# Protein changes in human MDA-MB-231 breast cancer cells overexpressing wild-type CXCR4

CXCR4 is a G-protein-coupled receptor for the chemokine CXCL12. Its signalling drives migration and homing of breast cancer cells to metastatic sites. Here MDA-MB-231 breast cancer cells stably overexpressing wild-type CXCR4 were compared with cells carrying an empty vector, using label-free LC-MS/MS of whole-cell extracts.

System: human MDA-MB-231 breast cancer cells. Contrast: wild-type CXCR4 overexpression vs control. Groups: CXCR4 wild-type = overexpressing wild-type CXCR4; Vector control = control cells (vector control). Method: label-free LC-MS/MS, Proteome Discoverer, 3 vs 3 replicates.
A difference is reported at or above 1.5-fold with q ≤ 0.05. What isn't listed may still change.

Of 4472 proteins tested, 32 were higher and 46 lower in “CXCR4 wild-type” than in “Vector control”.

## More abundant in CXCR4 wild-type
- SLBP – Histone RNA hairpin-binding protein | 18x, 3/3 agree
- CTU1 – Cytoplasmic tRNA 2-thiolation protein 1 | 8.6x, 3/3 agree
- BUD23 – 18S rRNA (guanine-N(7))-methyltransferase | 7.9x, 3/3 agree
- MRPL55 – Large ribosomal subunit protein mL55 | 6.6x, 3/3 agree
- ANAPC1 – Anaphase-promoting complex subunit 1 | 5.7x, 3/3 agree
- FSCN1 – Fascin | 4.3x, 3/3 agree
- PEX11B – Peroxisomal membrane protein 11B | 4.1x, 3/3 agree
- RSL24D1 – Probable ribosome biogenesis protein RLP24 | 3.3x, 3/3 agree
- RPL37A – Large ribosomal subunit protein eL43 | 3.2x, 3/3 agree
- CXCR4 – C-X-C chemokine receptor type 4 | 2.9x, 3/3 agree
- TTC4 – Tetratricopeptide repeat protein 4 | 2.7x, 3/3 agree
- MAEA – E3 ubiquitin-protein transferase MAEA | 2.7x, 3/3 agree
- NMES1 – Normal mucosa of esophagus-specific gene 1 protein | 2.6x, 3/3 agree
- AARS1 – Alanine--tRNA ligase, cytoplasmic | 2.6x, 3/3 agree
- POLR3C – DNA-directed RNA polymerase III subunit RPC3 | 2.4x, 3/3 agree
- HACD2 – Very-long-chain (3R)-3-hydroxyacyl-CoA dehydratase 2 | 2.3x, 3/3 agree
- CIRBP – Cold-inducible RNA-binding protein | 2.3x, 3/3 agree
- MRPS5 – Small ribosomal subunit protein uS5m | 2.3x, 3/3 agree
- OSBPL1A – Oxysterol-binding protein-related protein 1 | 2x, 3/3 agree
- RAB13 – Ras-related protein Rab-13 | 1.9x, 3/3 agree
- H3-7 – Histone H3-7 | 1.8x, 3/3 agree
- WASHC2A – WASH complex subunit 2A | 1.8x, 3/3 agree
- VAMP3 – Vesicle-associated membrane protein 3 | 1.8x, 3/3 agree
- H3-3A – Histone H3.3 | 1.8x, 3/3 agree
- COG2 – Conserved oligomeric Golgi complex subunit 2 | 1.7x, 3/3 agree
- SOD1 – Superoxide dismutase [Cu-Zn] | 1.7x, 3/3 agree
- PURB – Transcriptional regulator protein Pur-beta | 1.6x, 3/3 agree
- SRRM1 – Serine/arginine repetitive matrix protein 1 | 1.6x, 3/3 agree
- SEPTIN10 – Septin-10 | 1.5x, 3/3 agree
- PRNP – Major prion protein | 1.5x, 3/3 agree
- BST2 – Bone marrow stromal antigen 2 | 1.5x, 3/3 agree
- RPS29 – Small ribosomal subunit protein uS14 | 1.5x, 3/3 agree

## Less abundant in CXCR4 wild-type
- CDS2 – Phosphatidate cytidylyltransferase 2 | 120x, 3/3 agree
- PIAS4 – E3 SUMO-protein ligase PIAS4 | 45x, 2/2 agree
- AIMP2 – Aminoacyl tRNA synthase complex-interacting multifunctional protein 2 | 8.2x, 3/3 agree
- GPSM1 – G-protein-signaling modulator 1 | 7.5x, 2/2 agree
- KATNA1 – Katanin p60 ATPase-containing subunit A1 | 6.3x, 3/3 agree
- ALDH4A1 – Delta-1-pyrroline-5-carboxylate dehydrogenase, mitochondrial | 5.2x, 3/3 agree
- ME2 – NAD-dependent malic enzyme, mitochondrial | 4.7x, 3/3 agree
- APOOL – MICOS complex subunit MIC27 | 4x, 3/3 agree
- POLR2C – DNA-directed RNA polymerase II subunit RPB3 | 4x, 3/3 agree
- DTL – Denticleless protein homolog | 3.8x, 3/3 agree
- CWC27 – Spliceosome-associated protein CWC27 homolog | 3.5x, 3/3 agree
- PPP4C – Serine/threonine-protein phosphatase 4 catalytic subunit | 3.4x, 3/3 agree
- ITSN2 – Intersectin-2 | 3.3x, 3/3 agree
- NSUN2 – RNA cytosine C(5)-methyltransferase NSUN2 | 3x, 3/3 agree
- RILPL1 – RILP-like protein 1 | 2.9x, 3/3 agree
- MYH10 – Myosin-10 | 2.8x, 3/3 agree
- SNX6 – Sorting nexin-6 | 2.8x, 3/3 agree
- GSDME – Gasdermin-E | 2.6x, 3/3 agree
- TBL3 – Transducin beta-like protein 3 | 2.6x, 3/3 agree
- DHRS11 – Dehydrogenase/reductase SDR family member 11 | 2.6x, 3/3 agree
- CD151 – CD151 antigen | 2.6x, 3/3 agree
- POLR2E – DNA-directed RNA polymerases I, II, and III subunit RPABC1 | 2.6x, 3/3 agree
- DYSF – Dysferlin | 2.5x, 3/3 agree
- TPP1 – Tripeptidyl-peptidase 1 | 2.3x, 2/2 agree
- EDIL3 – EGF-like repeat and discoidin I-like domain-containing protein 3 | 2.3x, 3/3 agree
- SAAL1 – Protein SAAL1 | 2.2x, 3/3 agree
- ZWINT – Outer kinetochore KNL1 complex subunit ZWINT | 2.2x, 3/3 agree
- UBA3 – NEDD8-activating enzyme E1 catalytic subunit | 2.2x, 3/3 agree
- SORCS2 – VPS10 domain-containing receptor SorCS2 | 2.1x, 3/3 agree
- NNMT – Nicotinamide N-methyltransferase | 2x, 3/3 agree
- SGPL1 – Sphingosine-1-phosphate lyase 1 | 2x, 3/3 agree
- PANK3 – Pantothenate kinase 3 | 2x, 3/3 agree
- AK3 – GTP:AMP phosphotransferase AK3, mitochondrial | 1.9x, 3/3 agree
- IFIT3 – Interferon-induced protein with tetratricopeptide repeats 3 | 1.8x, 3/3 agree
- CSDE1 – Cold shock domain-containing protein E1 | 1.8x, 3/3 agree
- TRAPPC4 – Trafficking protein particle complex subunit 4 | 1.8x, 3/3 agree
- HK2 – Hexokinase-2 | 1.8x, 3/3 agree
- TIPRL – TIP41-like protein | 1.7x, 3/3 agree
- NECTIN2 – Nectin-2 | 1.7x, 3/3 agree
- ERCC6L – DNA excision repair protein ERCC-6-like | 1.7x, 3/3 agree
- AUP1 – Lipid droplet-regulating VLDL assembly factor AUP1 | 1.6x, 3/3 agree
- RFC5 – Replication factor C subunit 5 | 1.6x, 3/3 agree
- CEP55 – Centrosomal protein of 55 kDa | 1.5x, 3/3 agree
- IDI1 – Isopentenyl-diphosphate Delta-isomerase 1 | 1.5x, 3/3 agree
- PPP6R3 – Serine/threonine-protein phosphatase 6 regulatory subunit 3 | 1.5x, 3/3 agree

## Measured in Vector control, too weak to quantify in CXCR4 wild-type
- ACOT2 – Acyl-coenzyme A thioesterase 2, mitochondrial | 3/3 replicates

CXCR4 itself is about three-fold higher, which confirms the overexpression. SLBP, the protein that binds the stem-loop of replication-dependent histone mRNAs, rises strongly, and histones as a group tend upward, including histone H3.3. Stably transduced lines can also differ through selection during their derivation, so single large changes with no link to CXCR4 signalling should be read with caution.